Homo sapiens DCTD (Deoxycytidylate deaminase) (entries 1 to 206 of 618)

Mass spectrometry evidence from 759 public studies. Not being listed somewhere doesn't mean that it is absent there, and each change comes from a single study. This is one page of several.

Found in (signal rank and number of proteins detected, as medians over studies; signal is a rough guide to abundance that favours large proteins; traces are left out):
* prostate cancer organoids  no. 610 of 7100 (1 study)
* metastatic pancreatic ductal adenocarcinoma tumor  no. 780 of 7000 (1 study)
* articular chondrocytes  no. 860 of 7200 (1 study)
* bone marrow mesenchymal progenitor cells  no. 660 of 3500 (1 study)
* QH cells  no. 720 of 3500 (1 study)
* HMy2.C1R cells  no. 1200 of 7700 (1 study)
* mobilized peripheral blood CD34+ cells  no. 1300 of 8300 (1 study)
* EGI-1 cells  no. 1200 of 5800 (1 study)
* MDA-MB-231-LM2 cells  no. 1200 of 5600 (1 study)
* HCC1937 cells  no. 1000 of 4100 (1 study)
* EBC-1 cells  no. 1200 of 5000 (2 studies, 630 to 1700)
* lymphoma cell lines  no. 1600 of 9100 (1 study)
* A2780 cells  no. 1500 of 7300 (3 studies, 1400 to 2600)
* hTERT RPE-1 cells  no. 1500 of 7100 (3 studies, 1400 to 3200)
* diffuse intrinsic pontine glioma cells  no. 1100 of 3300 (1 study)
* mesangial cells  no. 1500 of 6800 (1 study)
* IMR-90 cells  no. 1600 of 7500 (1 study)
* RCC4 cells  no. 1500 of 6300 (1 study)
* leukemic stem/progenitor cells  no. 1700 of 7800 (1 study)
* Hs68 cells  no. 650 of 1200 (1 study)
* osteoblasts  no. 1600 of 7100 (1 study)
* MFM223 and MDA-MB-231 cells  no. 1600 of 6900 (1 study)
* AML cells  no. 1500 of 6000 (3 studies, 640 to 3300)
* BJ-5ta cells  no. 1600 of 6400 (1 study)
* iPSC-derived endothelial cells  no. 1600 of 6700 (1 study)
* myotubes  no. 1400 of 4800 (1 study)
* SK-MEL-147 cells  no. 1800 of 8000 (1 study)
* HFF-1 cells  no. 1400 of 4700 (4 studies, 720 to 2200)
* meibomian gland carcinoma cells  no. 1300 of 3800 (1 study)
* PANC-1 and stellate cell co-culture  no. 970 of 2200 (1 study)
* OE33 cells  no. 1300 of 3700 (1 study)
* cultured adipocytes  no. 1600 of 6000 (1 study)
* SK-N-SH cells (Homo sapiens with Severe acute respiratory syndrome coronavirus 2)  no. 1400 of 4600 (1 study)
* BT40 cells  no. 1400 of 4600 (1 study)
* urothelial cells  no. 1800 of 7500 (1 study)
* myoblasts  no. 1200 of 3400 (1 study)
* Patu-T cells  no. 1100 of 2800 (1 study)
* H226 cells  no. 1200 of 3100 (1 study)
* urothelial cells (Homo sapiens with BK polyomavirus)  no. 1800 of 7500 (1 study)
* ACHN cells  no. 1200 of 3400 (1 study)
* hESC-derived organoids  no. 1800 of 7200 (1 study)
* PL45 cells  no. 1100 of 2500 (1 study)
* CD34+ hematopoietic stem/progenitor cells  no. 1800 of 7000 (1 study)
* T24 cells  no. 1900 of 7700 (2 studies, 1600 to 2200)
* BT-20 cells  no. 1400 of 4000 (1 study)
* NCI-H292 cells  no. 1700 of 6000 (1 study)
* HMEC-1 cells  no. 1300 of 3300 (1 study)
* SeAx cells  no. 1400 of 3500 (1 study)
* myoblasts (Homo sapiens with Zika virus)  no. 1300 of 3300 (1 study)
* choroid plexus organoids  no. 1800 of 6300 (1 study)
* cardiac fibroblasts  no. 1300 of 3200 (2 studies, 1100 to 1500)
* skin organoid epidermis  no. 2000 of 7100 (1 study)
* AC16 cells  no. 1900 of 6500 (2 studies, 1600 to 2200)
* cancer-associated fibroblasts  no. 1900 of 6700 (2 studies, 1100 to 2700)
* colorectal cancer organoid cells  no. 1600 of 4700 (2 studies, 1000 to 2200)
* patient-derived glioblastoma cells  no. 1500 of 4100 (1 study)
* OV81.2 cells  no. 2000 of 7200 (1 study)
* cultured breast cell line  no. 2000 of 6900 (1 study)
* pancreatic cancer cell lines  no. 1400 of 3500 (1 study)
* blood platelets  no. 1300 of 3200 (3 studies, 1000 to 1700)
* iPSC-derived midbrain progenitor cells  no. 1900 of 6700 (1 study)
* Caki-2 cells  no. 1400 of 3300 (1 study)
* HPDE cells  no. 1200 of 2500 (1 study)
* platelets  no. 1400 of 3500 (5 studies, 1100 to 1800)
* N/TERT keratinocytes  no. 1600 of 4700 (1 study)
* dental pulp stem cells  no. 1600 of 4400 (1 study)
* HPAC cells  no. 1600 of 4300 (2 studies, 1000 to 2100)
* AsPC-1 cells  no. 1500 of 4000 (3 studies, 1300 to 2300)
* MDA-MB-231 cells  no. 1700 of 4700 (30 studies, middle half 1200 to 2000)
* HUVEC  no. 2000 of 6500 (5 studies, 1700 to 2900)
* Caki-1 cells  no. 1400 of 3400 (1 study)
* coronary artery endothelial cells  no. 1700 of 4700 (3 studies, 1200 to 2000)
* dermal fibroblasts  no. 1900 of 5700 (9 studies, middle half 1600 to 2200)
* ECRF24 cells  no. 1400 of 3300 (1 study)
* RD cells  no. 2200 of 7700 (2 studies, 1800 to 2500)
* LOUCY cells  no. 1500 of 3600 (1 study)
* KM12C cells  no. 2100 of 6800 (1 study)
* mesenchymal stem cells  no. 2000 of 6300 (3 studies, 1400 to 2900)
* RPTEC/TERT1 cells  no. 1400 of 3300 (2 studies, 1400 to 1500)
* fibroblasts  no. 2100 of 6800 (5 studies, 950 to 3300)
* H460 cells  no. 2000 of 6500 (1 study)
* BLM cells  no. 2200 of 7700 (1 study)
* glioblastoma stem cells  no. 1500 of 3400 (1 study)
* pancreatic stellate cells  no. 1300 of 2600 (2 studies, 530 to 2100)
* HEK293A cells  no. 1700 of 4400 (1 study)
* colon cancer cells  no. 2000 of 6100 (1 study)
* neural stem cells  no. 2300 of 8400 (2 studies, 2200 to 2500)
* DLD-1 cells  no. 2100 of 6600 (5 studies, 1500 to 2500)
* mammary epithelial and breast cancer cell lines  no. 1700 of 4300 (1 study)
* iPSC-derived myoblasts  no. 1900 of 5700 (1 study)
* HUVEC-CS cells  no. 2000 of 5900 (1 study)
* SW620 cells  no. 2100 of 6700 (4 studies, 1500 to 2600)
* KM12SM cells  no. 2100 of 6700 (1 study)
* RPE1 cells  no. 1600 of 3800 (4 studies, 1300 to 2200)
* QBI-293 cells  no. 2200 of 7000 (1 study)
* peripheral blood leukocytes  no. 1700 of 4100 (1 study)
* NCI-H660 cells  no. 2600 of 9500 (1 study)
* MCF10A cells  no. 2100 of 6300 (7 studies, 880 to 4400)
* bladder cancer cell lines  no. 1800 of 4900 (1 study)
* adrenal gland  no. 2100 of 6300 (3 studies, 1600 to 2200)
* BxPC-3 cells  no. 1500 of 3300 (3 studies, 1300 to 1500)
* HFFF-TERT fibroblasts (Homo sapiens with human cytomegalovirus)  no. 2000 of 5800 (1 study)
* tear fluid  no. 1500 of 3000 (3 studies, 1300 to 1800)
* placenta barrier model  no. 2200 of 7000 (1 study)
* iPSC-derived astrocytes (Homo sapiens with JC polyomavirus)  no. 2300 of 7600 (1 study)
* SUM159PT cells  no. 2000 of 5600 (5 studies, 1100 to 2600)
* Panc 10.05 cells  no. 2000 of 5500 (1 study)
* MKN cells  no. 1300 of 2200 (1 study)
* hepatocyte-like cells  no. 1500 of 3300 (1 study)
* A-498 cells  no. 2000 of 5300 (2 studies, 1300 to 2700)
* OPM-2 cells  no. 2400 of 8100 (1 study)
* SW480 cells  no. 2400 of 7900 (5 studies, 1400 to 2700)
* epidermis of skin equivalent  no. 1600 of 3700 (1 study)
* hepatic progenitor cells  no. 1600 of 3400 (1 study)
* SaOS-2 cells  no. 2300 of 7000 (1 study)
* skin fibroblasts  no. 1800 of 4500 (6 studies, 890 to 3400)
* lung  no. 2600 of 8800 (3 studies, 2400 to 4700)
* EA.hy926 cells  no. 2400 of 7900 (2 studies, 2400 to 2500)
* embryonic stem cells  no. 2500 of 8100 (4 studies, 2000 to 3700)
* PEER cells  no. 1600 of 3400 (1 study)
* MV4-11 cells  no. 2200 of 6300 (6 studies, 1400 to 2900)
* RKO cells  no. 2100 of 5600 (8 studies, middle half 1800 to 2500)
* A1847 cells  no. 1800 of 4400 (1 study)
* HLE-B3 cells  no. 1900 of 4600 (1 study)
* iPSC-derived astrocytes  no. 2300 of 6900 (2 studies, 1700 to 3000)
* keratinocytes  no. 1800 of 4000 (5 studies, 1400 to 2500)
* MDA-MB-415 cells  no. 1800 of 4000 (1 study)
* HEL cells  no. 2100 of 5500 (1 study)
* Capan-2 cells  no. 1400 of 2400 (3 studies, 1000 to 1800)
* H441 cells  no. 2500 of 7700 (2 studies)
* renal proximal tubular epithelial cells (Homo sapiens with BK polyomavirus)  no. 2400 of 7500 (1 study)
* umbilical vein endothelial cells  no. 2100 of 5600 (4 studies, 1400 to 2400)
* endothelial colony forming cells  no. 2600 of 8300 (1 study)
* iPSC-derived midbrain dopaminergic neurons  no. 2300 of 6800 (2 studies, 2200 to 2500)
* SUIT-2 cells  no. 1400 of 2500 (1 study)
* enteroids  no. 2300 of 6300 (1 study)
* pancreatic cancer cells  no. 2400 of 7000 (2 studies)
* HT-1080 cells  no. 2000 of 5000 (5 studies, 940 to 3300)
* alveolar type 2 epithelial cells  no. 1500 of 2600 (1 study)
* renal proximal tubular epithelial cells  no. 2500 of 7500 (1 study)
* U2OS cells  no. 2400 of 6700 (12 studies, middle half 2100 to 3200)
* bone marrow  no. 1800 of 3800 (2 studies, 1300 to 2300)
* HFFF-TERT fibroblasts (Homo sapiens with Human betaherpesvirus 5)  no. 2400 of 7000 (2 studies, 2300 to 2500)
* U-87 MG cells  no. 2500 of 7400 (3 studies, 2100 to 2900)
* gingival fibroblasts (Homo sapiens with Human alphaherpesvirus 1)  no. 2100 of 5200 (1 study)
* Ewing sarcoma cells  no. 2500 of 7300 (1 study)
* esophagus  no. 2300 of 6000 (1 study)
* dermal lymphatic endothelial cells  no. 2000 of 4600 (1 study)
* intestinal organoid monolayers (Homo sapiens with microbial community)  no. 2300 of 6300 (1 study)
* Panc-1 cells  no. 2300 of 6200 (6 studies, 1000 to 2600)
* HFF-1 cells (Homo sapiens with Monkeypox virus)  no. 1600 of 3000 (1 study)
* trophectoderm-like cells  no. 2700 of 8600 (1 study)
* THP-1 macrophages  no. 2100 of 4800 (8 studies, middle half 1800 to 2800)
* U1 cells (Homo sapiens with Human immunodeficiency virus 1)  no. 2400 of 6400 (1 study)
* A375 cells  no. 2300 of 6000 (12 studies, middle half 2200 to 2700)
* bronchial epithelial cells (Homo sapiens with Severe acute respiratory syndrome coronavirus 2)  no. 2200 of 5400 (1 study)
* JeKo-1 cells  no. 2200 of 5500 (1 study)
* MRC-5 cells  no. 2300 of 5900 (1 study)
* teratoma  no. 1800 of 3400 (1 study)
* SW48 cells  no. 1700 of 3400 (1 study)
* trophoblast stem cells  no. 2200 of 5200 (2 studies, 1800 to 2600)
* bone marrow mesenchymal stem cells  no. 1900 of 4000 (3 studies, 880 to 2600)
* osteosarcoma cells  no. 2500 of 7100 (1 study)
* LPS141 cells  no. 2500 of 6600 (1 study)
* lentoid bodies  no. 2800 of 8700 (1 study)
* iPSC-derived cardiomyocytes  no. 2500 of 6500 (3 studies, 2300 to 5200)
* olfactory neuroepithelial cells  no. 1600 of 2900 (1 study)
* Kasumi-1 cells  no. 2100 of 4500 (3 studies, 1500 to 3100)
* NCI-H1650 cells  no. 1800 of 3300 (1 study)
* Huh7 cells (Homo sapiens with Severe acute respiratory syndrome coronavirus 2)  no. 2000 of 4200 (1 study)
* iPSC-derived macrophages  no. 2600 of 7200 (2 studies, 2100 to 3100)
* podocytes  no. 1600 of 2700 (2 studies, 1500 to 1700)
* NBL-S cells  no. 1900 of 3900 (1 study)
* Tig120 fibroblasts  no. 1800 of 3500 (1 study)
* bronchial epithelial cells  no. 2300 of 5500 (1 study)
* HFFF2 cells  no. 2500 of 6700 (1 study)
* giant cell tumor of bone cells  no. 2600 of 7000 (1 study)
* subcutaneous adipose tissue  no. 2100 of 4800 (2 studies, 1100 to 3200)
* colon organoids  no. 2700 of 7500 (1 study)
* synovial fibroblasts  no. 2400 of 6000 (1 study)
* limbal epithelial stem cells  no. 2000 of 4100 (1 study)
* SW1990 cells  no. 2600 of 7000 (1 study)
* MRC-5 cells (Homo sapiens with Simian adenovirus Y25 with Severe acute respiratory syndrome coronavirus 2)  no. 2400 of 5900 (1 study)
* MEG-01 cells  no. 2700 of 7300 (2 studies, 2000 to 3300)
* SK-N-BE(2) cells  no. 2600 of 6800 (2 studies, 1400 to 3800)
* bronchial epithelial cells (Homo sapiens with Severe acute respiratory syndrome-related coronavirus)  no. 2300 of 5400 (1 study)
* CFPAC-1 cells  no. 1500 of 2300 (1 study)
* ARPE-19 cells  no. 2600 of 6600 (2 studies, 2100 to 3000)
* anterior lens capsule  no. 2300 of 5500 (1 study)
* fibroblasts (Homo sapiens with human cytomegalovirus)  no. 2600 of 6600 (1 study)
* C3A cells  no. 1900 of 3400 (1 study)
* HCT-15 cells  no. 2400 of 5900 (2 studies, 1900 to 3000)
* Jurkat cells  no. 2600 of 6500 (13 studies, middle half 2300 to 3600)
* LS174T cells  no. 2200 of 4700 (2 studies, 2000 to 2300)
* foreskin fibroblasts  no. 2300 of 5100 (2 studies, 1800 to 2700)
* cartilage chondrocytes  no. 1800 of 3100 (1 study)
* liver endothelial cells  no. 2900 of 8400 (1 study)
* kidney endothelial cells  no. 3000 of 8500 (1 study)
* OECM-1 cells  no. 2600 of 6700 (1 study)
* AGS cells  no. 2300 of 5300 (3 studies, 2100 to 2500)
* CD8+ T cells  no. 1700 of 2900 (1 study)
* HBEC3-KT cells  no. 2200 of 4600 (1 study)
* cytotrophoblast progenitor cells  no. 1700 of 2900 (1 study)
* stratum corneum  no. 1900 of 3500 (1 study)
* kidney organoids  no. 1900 of 3500 (1 study)
* brain endothelial cells  no. 3000 of 8500 (1 study)